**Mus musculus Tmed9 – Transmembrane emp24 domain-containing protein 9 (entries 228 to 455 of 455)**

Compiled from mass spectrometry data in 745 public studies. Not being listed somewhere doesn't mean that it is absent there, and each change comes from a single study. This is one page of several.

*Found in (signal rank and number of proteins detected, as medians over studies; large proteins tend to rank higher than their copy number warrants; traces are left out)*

KP-1 cells	no. 1200 of 3600 (1 study)
quadriceps muscle	no. 1100 of 3100 (3 studies, 970 to 1500)
tendon	no. 1100 of 3000 (2 studies, 840 to 1400)
forebrain	no. 1800 of 7600 (1 study)
CLU177 cells	no. 1300 of 4100 (1 study)
pancreatic cancer organoids	no. 1500 of 5100 (1 study)
preosteoclasts	no. 1500 of 5600 (1 study)
pre-B cells	no. 1100 of 3000 (2 studies, 1000 to 1200)
AML cells	no. 1500 of 5600 (1 study)
skin fibroblasts	no. 1500 of 5400 (1 study)
colon secretory progenitor cells	no. 700 of 1100 (1 study)
diaphragm	no. 1600 of 6100 (1 study)
cortical neurons (Mus musculus with West Nile virus)	no. 1400 of 4800 (1 study)
B cells	no. 1600 of 6000 (3 studies, 1400 to 3600)
cecum	no. 1400 of 4200 (1 study)
kidney	no. 1500 of 5100 (25 studies, middle half 1200 to 2000)
induced regulatory T cells	no. 1300 of 3800 (1 study)
CT26 cells	no. 1000 of 2100 (1 study)
colon enterocytes	no. 860 of 1500 (1 study)
tibialis anterior muscle	no. 1100 of 2500 (2 studies, 860 to 1400)
cardiomyocytes	no. 1700 of 5800 (2 studies, 1100 to 2300)
somites	no. 2000 of 7500 (1 study)
lymph node T cells	no. 1900 of 7000 (1 study)
aortic root	no. 1100 of 2400 (1 study)
Th2 cells	no. 1900 of 7200 (2 studies, 1000 to 2900)
TtT/GF cells	no. 1000 of 2000 (1 study)
fibroblasts	no. 1800 of 6400 (2 studies, 740 to 2900)
ML-1 cells	no. 2000 of 7000 (1 study)
anterior presomitic mesoderm	no. 2000 of 7500 (1 study)
activated splenocytes	no. 1700 of 5000 (1 study)
heart	no. 1600 of 4300 (26 studies, middle half 1400 to 2100)
KPK cells	no. 1400 of 3700 (1 study)
colon (Mus musculus with Citrobacter rodentium)	no. 1600 of 4700 (1 study)
heart left ventricle	no. 1500 of 3900 (4 studies, 930 to 2000)
bone marrow pro/pre-B cells	no. 1500 of 4200 (1 study)
liver endothelial cells	no. 1500 of 4100 (1 study)
gastrocnemius muscle	no. 1400 of 3400 (5 studies, 720 to 1500)
CGR8 cells	no. 1900 of 6000 (1 study)
left ventricle	no. 1700 of 4900 (4 studies, 860 to 2900)
hippocampus	no. 1700 of 4900 (29 studies, middle half 1500 to 2200)
gastruloids	no. 1700 of 5000 (1 study)
cortex	no. 1600 of 4200 (3 studies, 640 to 2700)
cortico-hippocampal neurons	no. 1500 of 3800 (1 study)
brain	no. 1900 of 5800 (33 studies, middle half 1600 to 2300)
brainstem	no. 1800 of 5000 (2 studies, 820 to 2700)
cerebral cortex	no. 1700 of 4500 (11 studies, middle half 1100 to 2500)
corpus callosum	no. 1800 of 5100 (2 studies, 1600 to 2000)
lung tumor	no. 1800 of 5000 (2 studies, 1200 to 2400)
posterior presomitic mesoderm	no. 2200 of 7400 (1 study)
C2C12 myoblasts	no. 1100 of 1700 (1 study)
colon absorptive progenitor cells	no. 1000 of 1600 (1 study)
hippocampal graft (Homo sapiens with Mus musculus)	no. 2200 of 7600 (1 study)
muscle satellite cells	no. 1400 of 2700 (1 study)
dentate gyrus	no. 1600 of 3800 (2 studies, 1500 to 1700)
B16-F10 cells	no. 2300 of 7400 (1 study)
hippocampal slice culture	no. 1100 of 1700 (1 study)
Hoxb8-FL cells	no. 1400 of 2600 (1 study)
RIL-175 cells	no. 1200 of 1900 (1 study)
colon crypt stem cells	no. 1100 of 1600 (1 study)
immortalized bone marrow-derived macrophages	no. 2000 of 5100 (3 studies, 550 to 2500)
alveolar type 2 cells	no. 1700 of 3700 (1 study)
Pfa1 embryonic fibroblasts	no. 1200 of 1900 (1 study)
naive CD8+ T cells	no. 1900 of 4700 (2 studies, 1900 to 2000)
embryonic stem cells	no. 2000 of 5000 (24 studies, middle half 1000 to 2300)
RAW264.7 cells (Mus musculus with Streptococcus suis)	no. 1500 of 2800 (1 study)
frontal cortex	no. 2100 of 5400 (2 studies, 1700 to 2600)
muscle-tendon junction	no. 1800 of 3400 (1 study)
mini-oocytes	no. 2400 of 6000 (1 study)
kidney medullary cells	no. 2000 of 4200 (1 study)
neocortex	no. 2200 of 5100 (1 study)
circle of Willis	no. 2000 of 4000 (1 study)
midbrain	no. 2300 of 5100 (1 study)
cultured hippocampal neurons	no. 2200 of 4400 (1 study)
prefrontal cortex	no. 2500 of 5600 (4 studies, 2300 to 2800)
nucleus accumbens	no. 2400 of 5400 (1 study)
spinal cord stem cell cultures	no. 2300 of 4900 (1 study)
Pfa1 cells	no. 2200 of 4100 (1 study)
iKras PDAC cells	no. 2500 of 5100 (1 study)
ventral tegmental area	no. 2000 of 3200 (1 study)
muscle	no. 2100 of 3500 (2 studies, 1800 to 2400)
embryo head	no. 3100 of 7400 (1 study)
striatum	no. 2800 of 5700 (7 studies, 2100 to 4300)
spinal cord	no. 2100 of 3300 (3 studies, 930 to 3900)
B16 cells	no. 2800 of 5600 (1 study)
pluripotent stem cells	no. 3100 of 7000 (1 study)
NSC-34 cells	no. 3000 of 6300 (1 study)
spleen T cells	no. 2200 of 3300 (1 study)
thalamus	no. 3700 of 8800 (1 study)
LLC cells	no. 3000 of 5500 (1 study)
spinal cord neural stem cells	no. 3100 of 5400 (1 study)
preCFU-E bone marrow progenitors	no. 2900 of 4400 (1 study)
preMegE bone marrow progenitors	no. 2900 of 4200 (1 study)

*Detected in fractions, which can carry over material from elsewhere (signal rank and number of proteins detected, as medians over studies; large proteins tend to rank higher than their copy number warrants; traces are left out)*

bone marrow, membranes	no. 140 of 8500 (1 study)
small intestinal epithelial cells, membranes	no. 150 of 6400 (1 study)
COPI vesicles	no. 54 of 560 (1 study)
tail tendon, soluble fraction	no. 140 of 2600 (1 study)
adipocytes, extracellular vesicles	no. 120 of 1800 (1 study)
3T3-J2 fibroblasts, culture medium	no. 96 of 1100 (1 study)
C2C12 cells, nucleus	no. 230 of 5800 (1 study)
prostate dorsolateral lobe, extracellular matrix	no. 120 of 1200 (1 study)
lung, extracellular vesicles	no. 180 of 2600 (1 study)
gonadal white adipocytes, culture medium	no. 310 of 6900 (1 study)
C2C12 cells, cytoplasm	no. 360 of 6900 (1 study)
brain, extracellular vesicles	no. 210 of 2100 (3 studies, 96 to 270)
brown adipocytes, mitochondria	no. 270 of 3200 (1 study)
brain microvessels, microvascular fragments	no. 480 of 9100 (1 study)
mesothelial cells, membranes	no. 390 of 6000 (1 study)
placenta, extracellular vesicles	no. 180 of 1200 (1 study)
M1 myeloid leukemia cells, cell surface	no. 150 of 800 (1 study)
embryonic fibroblasts, membranes	no. 340 of 3700 (1 study)
spleen, integral membranes	no. 260 of 2200 (1 study)
hepatic stellate cells, membranes	no. 380 of 3900 (1 study)
splenic dendritic cells, plasma membrane	no. 270 of 1400 (1 study)
dental epithelium, nucleus	no. 330 of 2000 (1 study)
GT1-7 cells, mitochondria	no. 450 of 3400 (1 study)
bone marrow-derived macrophages, phagosomes	no. 360 of 2100 (1 study)
retina, membranes	no. 510 of 4200 (1 study)
intestine, integral membranes	no. 350 of 1900 (1 study)
tail tendon, high salt/SDS extract	no. 270 of 1100 (1 study)
induced regulatory T cells, cell surface	no. 390 of 2400 (1 study)
GT1-7 cells, light organelle pellet	no. 480 of 3500 (1 study)
B16-F10 cells, protein aggregates	no. 320 of 1400 (1 study)
liver, mitochondria	no. 480 of 2700 (1 study)
frontal cortex, synaptosomes	no. 520 of 3000 (1 study)
neocortex, polysomes	no. 420 of 2000 (1 study)
lung, integral membranes	no. 450 of 2200 (1 study)
urinary bladder, integral membranes	no. 440 of 1800 (1 study)
cortical neurons, membranes	no. 460 of 1900 (1 study)
J774 macrophages, light membranes	no. 690 of 3100 (1 study)
kidney, integral membranes	no. 520 of 1700 (1 study)
brain and spinal cord, myelin	no. 890 of 4400 (1 study)
kidney, nuclear extract	no. 1100 of 7200 (1 study)
primary myoblasts, cytoplasm	no. 910 of 3800 (1 study)
liver, membranes	no. 730 of 2400 (1 study)
brain, pericentric heterochromatin	no. 790 of 2800 (1 study)
cerebral cortex, synaptosomes	no. 1300 of 8100 (1 study)
hippocampus, synaptosomes	no. 1400 of 8100 (1 study)
lung, nuclear extract	no. 1300 of 7400 (1 study)
E0771 LM2 cells, plasma membrane	no. 920 of 3300 (1 study)
liver, cytoplasm	no. 1400 of 6600 (1 study)
cortical neuron soma, soma	no. 1300 of 5800 (1 study)
embryonic stem cells, nucleus	no. 1500 of 6700 (1 study)
bone marrow neutrophils, neutrophil extracellular traps (Mus musculus with SFTS virus)	no. 1200 of 4200 (1 study)
brain, membranes	no. 1300 of 4600 (1 study)
heart, membranes	no. 1300 of 4900 (1 study)
bone marrow neutrophils, neutrophil extracellular traps	no. 1300 of 4600 (1 study)
striatum, synaptosomes	no. 1800 of 7800 (1 study)
cerebral cortex, cytosol	no. 1900 of 8200 (1 study)
bone marrow, cytoplasm	no. 2000 of 7300 (1 study)
liver, nuclear extract	no. 1900 of 6500 (1 study)

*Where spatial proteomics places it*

endoplasmic reticulum and golgi apparatus	E14TG2a cells
endoplasmic reticulum-golgi intermediate compartment and cis-golgi	cortical neurons

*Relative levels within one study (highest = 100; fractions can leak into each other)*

metaphase II oocytes 100, 1-cell embryo 96, germinal vesicle oocytes 85, 4-cell embryo 70, down to morula 34
left atrium 100, right atrium 94, right ventricle 41, left ventricle 20
lung 100, spleen 31, thymus 31, kidney 20
MII oocytes 100, late 2-cell embryo 100, late 1-cell embryo 95, 4-cell embryo 91, down to blastocyst 40
liver 100, kidney 65, brain 42
stomach 100, bone marrow 90, subcutaneous white adipose tissue 85, large intestine 84, down to heart 27
dorsal root ganglion 100, paw skin 69, dorsal spinal cord 32, sciatic nerve 28
fractions of neural stem cells: nucleus 100, whole 91, cytosol 38
retina 100, cone photoreceptors 31, rod photoreceptors 15
fractions of 4T1 cells: 2800 g pellet 100, motile vesicles 91, blebbisomes 43, large extracellular vesicles 28, down to small extracellular vesicles 9

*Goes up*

angiotensin II infusion vs saline [aorta segments of adult male Ldlr-/- mice]: 1.8× (n=48)
high-fat diet vs regular chow diet, 3 months [aorta of Ldlr-deficient mice]: 1.8× (n=4)
high-fat diet vs regular chow diet, 6 months [aorta of Ldlr-deficient mice]: 2.2× (n=4)
Compound 27 Elovl1 inhibitor (5 days) vs vehicle [cytoplasmic fraction of bone marrow cells from INR leukemic mice co-cultured with bone marrow endothelial cells]: 1.6× (n=3)
CD3/CD28 activation for 24 h vs non-stimulated, empty vector [primary CD4+ T cells from mice transduced with an empty vector]: 1.7× (n=4)
CD3/CD28 activation for 48 h vs non-stimulated, empty vector [primary CD4+ T cells from mice transduced with an empty vector]: 1.9× (n=4)
CYLD-deficient vs wild-type, day 3 of reprogramming [mouse embryonic fibroblasts and early iPSC colonies during reprogramming with Yamanaka factors]: 2× (n=3)
Bud23 knockout (Mck-Cre) vs Cre-negative littermate control [hearts of 26-day-old Bud23 fl/fl mice]: 1.8× (n=3)
heterozygous Chchd10 mutant knock-in vs wild type [heart tissue of mice]: 1.5× (n=4)
cardiac-specific Cox10 knockout vs wild type [heart of young mice]: 1.4× (n=5)
day 4 neutrophils vs day 0 progenitors, control cells [neutrophils differentiated from mouse Hoxb8 cells for 4 days vs mouse Hoxb8 cell-derived progenitors, before differentiation]: 2× (n=3)
unilateral ureteral obstruction vs sham operation [kidney of adult mice]: 1.7× (n=5)
Slc33a1 knockout with empty vector vs Slc33a1 cDNA add-back [Slc33a1 knockout KPK mouse lung cancer cells]: 1.3× (n=3)
DEN-induced tumor vs saline-treated liver [mitochondria isolated from liver of adult C3H/HeJ mice]: 1.8× (n=8)
DEN-induced tumor vs nontumor tissue of DEN-treated mice [mitochondria isolated from liver of adult C3H/HeJ mice]: 2× (n=9)
SEKI melanoma xenograft cachexia vs tumour-free controls, females [liver of BALB/c nude mice]: 1.3× (n=2)
hepatocyte Tsc1 knockout with RagA GTP vs wild type [livers of adult female mice after 24 h fasting]: 1.6× (n=4)
high-fat diet with ethanol in drinking water vs untreated [peptidisc membrane protein library from liver of mice]: 2× (n=3)
hepatocyte-specific Atg7 knockout vs control [cytoplasmic fraction of livers from 3-month-old C57BL/6 mice]: 1.6×
hepatocyte Atg7 knockout with p62 S351A vs control [cytoplasmic fraction of livers from 3-month-old C57BL/6 mice]: 1.5×
IL-4 and IL-33 vs untreated [cultured primary mouse mast cells]: 1.6× (n=4)
day 21 vs day 7 of osteogenic differentiation [matrix vesicles isolated from extracellular matrix of MC3T3-E1 mouse osteoblast cultures]: 3.3× (n=3)
APP NL-G-F knock-in vs wild type, 12 months old [CD11b-positive microglia isolated from cerebrum of mice]: 1.8× (n=3)
postnatal day 15 vs day 10 [oocytes isolated from mouse ovaries]: 1.6× (n=6)
beta-cell Atg7 knockout vs littermate control [islets of Langerhans from young adult mice]: 1.5× (n=3)
24 h 2D culture of primary hepatocytes vs whole liver [primary hepatocytes isolated from liver of adult male C57BL/6NTac mice and 2D-cultured vs liver of adult male C57BL/6NTac mice]: 1.7× (n=8)
Ube2h conditional knockout (Vav1-Cre) vs wild type [sorted blood reticulocytes of mice]: 1.8× (n=3)
Pkp2 conditional knockout vs control [right ventricle of mice]: 1.4× (n=5)
zygotene vs leptotene spermatocytes [sorted male germ cells from mouse testis]: 1.6× (n=3)
high-fat diet vs control diet [subcutaneous white adipose tissue of adult male C57BL/6 mice]: 1.5× (n=6)

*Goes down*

Myc knockout vs control [splenic follicular B cells from mice, sorted and activated in culture with anti-IgM and IL-4 for 24 h]: 2.4× (n=3)
MYCi361 vs untreated, both activated [primary B cells from mouse lymph nodes]: 2.3× (n=3)
blastocyst vs full-grown oocyte [blastocysts from C57BL/6J female x PWK/PhJ male mice, cultured in vitro from 8-cell embryos vs full-grown oocytes of C57BL/6J female mice]: 2.2× (n=2)
AGN192403 vs vehicle [anti-CD3-activated CD8 T cells from spleens of OT-I/Cas9 mice, expanded in culture]: 3.1× (n=3)
Tmed10 knockout vs non-targeting control sgRNA [anti-CD3-activated CD8 T cells from spleens of OT-I/Cas9 mice, expanded in culture]: 4.1× (n=6)
day 3 vs day 0 of reprogramming, wild-type [mouse embryonic fibroblasts and early iPSC colonies during reprogramming with Yamanaka factors]: 2.5× (n=3)
transfected Kdo2-lipid A (1 ng/mL, 24 h) vs untreated [immortalized bone-marrow-derived macrophages from mice]: 2.4× (n=3)
MARCH1 overexpression vs control vector [cell-surface proteins captured from mouse M1 myeloid leukemia cells]: 1.8× (n=5)
Ndufs4 knockout vs non-targeting control [allograft tumors of mouse melanoma cells grown in C57BL/6 mice]: 1.4× (n=4)
4F mini-oocytes (day 21) vs in vivo fully grown oocytes [oocyte-like cells (mini-oocytes) induced in culture from mouse embryonic stem cells vs fully grown oocytes collected from ovaries of mice]: 5.1× (n=3)
8F mini-oocytes (day 21) vs in vivo fully grown oocytes [oocyte-like cells (mini-oocytes) induced in culture from mouse embryonic stem cells vs fully grown oocytes collected from ovaries of mice]: 4.1× (n=3)
morula vs 8-cell embryo [mouse oocytes and pre-implantation embryos, zona pellucida removed]: 2× (n=2)

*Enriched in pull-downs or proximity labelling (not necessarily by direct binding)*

CD3ζ-OST pull-down vs untagged control, both stimulated with N4 for 30 s [Strep-Tactin pull-downs from short-term expanded OT-I CD8+ T cells of mice]: 2.5× (n=3)
TurboID pull-down vs general negative control [TurboID streptavidin pull-downs from mouse embryonic fibroblast cells]: 2.4× (n=5)
B2 SINE 5' fragment RNA pull-down vs biotin-only pull-down [sciatic nerve axoplasm of mice, pulled down with biotinylated RNA]: 2.7× (n=3)
B2 SINE 3' fragment RNA pull-down vs biotin-only pull-down [sciatic nerve axoplasm of mice, pulled down with biotinylated RNA]: 2.4× (n=3)

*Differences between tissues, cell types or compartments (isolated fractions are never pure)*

MoVes vs small EVs [extracellular vesicles from mouse 4T1 breast cancer cells]: 11× higher (n=3)
MoVes vs large EVs [extracellular vesicles from mouse 4T1 breast cancer cells]: 2.7× higher (n=3)
brain capillary fraction vs whole brain lysate [Mus musculus]: 3.1× higher (n=4)
isolated brain endothelial cells vs full brain tissue [Mus musculus]: 4.9× higher (n=4)
secretory progenitors and deep crypt secretory cells vs stem cells [Mus musculus]: 2.2× higher (n=3)
dorsal spinal cord vs dorsal root ganglia [Mus musculus]: 2.9× lower (n=6)
crypt region (Paneth cell-enriched) vs villi [laser-capture microdissected regions of mouse small intestine]: 2.5× higher (n=3)
crypt region (Paneth cell-enriched) vs smooth muscle [laser-capture microdissected regions of mouse small intestine]: 2.9× higher (n=3)
kidney vs brain [Mus musculus]: 1.5× higher (n=2)
kidney vs liver, ZT4 [Mus musculus nuclear extract]: 1.9× higher (n=3)
left atrium vs left ventricle [heart tissue of mice]: 4.3× higher (n=3)
liver vs brain [Mus musculus]: 2.4× higher (n=2)
lung vs kidney [Mus musculus]: 4× higher (n=3)
lung vs liver [Mus musculus membranes]: 2× higher (n=3)
lung vs liver, ZT7 [Mus musculus nuclear extract]: 1.9× higher (n=3)
nucleus vs cytosol [mouse neural stem cells]: 2.3× higher (n=4)
pDC vs cDC2 [Mus musculus]: 2× higher (n=4)
podocytes vs endothelial cells [Mus musculus]: 1.8× higher (n=5)
right atrium vs right ventricle [heart tissue of mice]: 2.3× higher (n=3)
tendon vs muscle-tendon junction [soleus muscle of mice, dissected into parts]: 1.8× higher (n=4)